Title: Hordeum vulgare M0XFC6 (Uncharacterized protein)

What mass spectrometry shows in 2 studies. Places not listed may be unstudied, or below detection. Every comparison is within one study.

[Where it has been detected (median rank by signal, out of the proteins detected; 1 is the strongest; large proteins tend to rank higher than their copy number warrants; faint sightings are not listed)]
  root	#27 of 1900 (1 study)
  shoot	#39 of 1800 (1 study)
  root tip	#290 of 3900 (1 study)

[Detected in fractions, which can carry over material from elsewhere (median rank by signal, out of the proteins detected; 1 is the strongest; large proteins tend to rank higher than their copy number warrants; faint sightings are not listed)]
  root tip, chromosome-depleted fraction	#180 of 4200 (1 study)
  root tip, chromosomes	#200 of 3400 (1 study)